== PPP2R1B (Serine/threonine-protein phosphatase 2A 65 kDa regulatory subunit A beta isoform), Sus scrofa ==

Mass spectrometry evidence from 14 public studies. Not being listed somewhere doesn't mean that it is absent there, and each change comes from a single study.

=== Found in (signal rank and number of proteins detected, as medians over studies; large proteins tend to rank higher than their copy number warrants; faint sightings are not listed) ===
stomach fundus: #260 of 2400 (1 study)
stomach pylorus: #460 of 3000 (1 study)
ileum: #540 of 3300 (1 study)
IPEC-J2 cells: #500 of 2000 (1 study)
IPEC-J2 cells (Sus scrofa with Salmonella enterica): #580 of 2100 (1 study)
distal colon: #770 of 3200 (1 study)
longissimus dorsi muscle: #1200 of 5100 (1 study)
granulosa cells: #1100 of 3700 (2 studies, 970 to 1200)
cecum: #1300 of 3500 (1 study)
pancreatic ductal organoids: #2200 of 8300 (1 study)
liver: #2000 of 5600 (1 study)
airway leukocytes: #1600 of 2400 (1 study)
peripheral blood mononuclear cells: #1800 of 2800 (1 study)
anterior pituitary cells: #3500 of 6400 (1 study)
caudate nucleus: #3100 of 5100 (1 study)
pancreas: #3500 of 6500 (2 studies, 3300 to 3700)
lung: #4000 of 6100 (1 study)

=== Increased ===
6 months vs 0 months old, large-body Lijiang pigs — longissimus dorsi muscle of large-body Lijiang pigs — 1.5-fold (n=3)
6 months vs 0 months old, small-body Lijiang pigs — longissimus dorsi muscle of small-body Lijiang pigs — 1.6-fold (n=3)